Bacteroides thetaiotaomicron BT_1336 (Putative translation initiation inhibitor)

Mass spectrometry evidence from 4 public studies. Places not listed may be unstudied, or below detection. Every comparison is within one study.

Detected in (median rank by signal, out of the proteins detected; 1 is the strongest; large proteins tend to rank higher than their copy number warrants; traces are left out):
cultured cells	rank 700 of 1900 (4 studies, 260 to 1100)
cultured cells (Bacteroides thetaiotaomicron with Agathobacter rectalis)	rank 900 of 2000 (1 study)

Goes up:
whole cells of Bacteroides thetaiotaomicron VPI-5482 | BT1221 (G6PDH) deletion vs wild type | 1.6x (n=6)